# Mus musculus TM2 domain-containing protein 2 (Tm2d2)

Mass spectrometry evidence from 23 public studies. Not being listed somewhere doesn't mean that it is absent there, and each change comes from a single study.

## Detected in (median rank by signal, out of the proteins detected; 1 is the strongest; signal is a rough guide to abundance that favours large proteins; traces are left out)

- GT1-7 cells	rank 1700 of 4200 (1 study)
- spinal cord stem cell cultures	rank 2800 of 7700 (1 study)
- podocytes	rank 3800 of 7400 (1 study)
- cortical neurons	rank 3700 of 6900 (1 study)
- lung adenocarcinoma cells	rank 3500 of 5500 (1 study)
- splenic red pulp macrophages	rank 3900 of 6400 (1 study)
- gonadal white adipocytes	rank 4500 of 7600 (1 study)
- cardiac outflow tract	rank 4100 of 6200 (1 study)
- embryonic fibroblasts	rank 5000 of 8800 (3 studies, 2700 to 5700)
- peritoneal macrophages	rank 4700 of 6800 (1 study)
- MIN6 cells	rank 5400 of 8300 (1 study)
- BV-2 cells	rank 5400 of 8100 (1 study)
- microglia	rank 5500 of 8300 (2 studies, 4500 to 6600)

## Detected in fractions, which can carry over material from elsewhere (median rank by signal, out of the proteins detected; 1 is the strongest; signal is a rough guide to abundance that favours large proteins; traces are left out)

- brain, extracellular vesicles	rank 770 of 3700 (1 study)

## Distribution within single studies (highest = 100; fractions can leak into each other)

- fractions of 4T1 cells: motile vesicles 100, blebbisomes 23, 2800 g pellet 21, large extracellular vesicles 14, down to small extracellular vesicles 6

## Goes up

- GATA-2 -77 enhancer mutant vs wild type, in FACS-sorted blood progenitor cells from mice: 3.6-fold (n=3)
- CD3/CD28 activation for 24 h vs non-stimulated, empty vector, in primary CD4+ T cells from mice transduced with an empty vector: 1.8-fold (n=4)
- CD3/CD28 activation for 48 h vs non-stimulated, empty vector, in primary CD4+ T cells from mice transduced with an empty vector: 2.3-fold (n=4)
- CD3/CD28 stimulation for 48 h vs not stimulated, Foxk1 knockout, in CD8+ T cells from wild-type mice: 2.7-fold (n=4)
- CYLD-deficient vs wild-type, day 4 of reprogramming, in mouse embryonic fibroblasts and early iPSC colonies during reprogramming with Yamanaka factors: 2.4-fold (n=3)
- 50 nM rapamycin (40 h) vs DMSO in Elp3 knockout cells, in mouse EPP2 pancreatic cancer cells with doxycycline-induced Cas9: 2.2-fold (n=5)

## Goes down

- day 3 vs day 0 of reprogramming, wild-type, in mouse embryonic fibroblasts and early iPSC colonies during reprogramming with Yamanaka factors: 1.7-fold (n=3)
- day 3 vs day 0 of reprogramming, CYLD-deficient, in mouse embryonic fibroblasts and early iPSC colonies during reprogramming with Yamanaka factors: 1.8-fold (n=3)
- medium from Atg7 knockout adipocytes vs medium from wild type adipocytes, both on high-fat diet, in medium conditioned for 24 h by gonadal white adipose tissue adipocytes from high-fat-diet-fed mice: 2.6-fold (n=4)
- CCDC134 knockout vs control sgRen, in Hoxb8-immortalized myeloid progenitors from C57BL/6 mice differentiated into macrophages in culture: 1.6-fold (n=4)
- MARCH1 overexpression vs control vector, in cell-surface proteins captured from mouse M1 myeloid leukemia cells: quantified only in control (n=5)

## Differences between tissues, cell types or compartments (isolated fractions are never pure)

- MoVes vs small EVs, in extracellular vesicles from mouse 4T1 breast cancer cells: 18-fold higher (n=3)
- MoVes vs large EVs, in extracellular vesicles from mouse 4T1 breast cancer cells: 6.1-fold higher (n=3)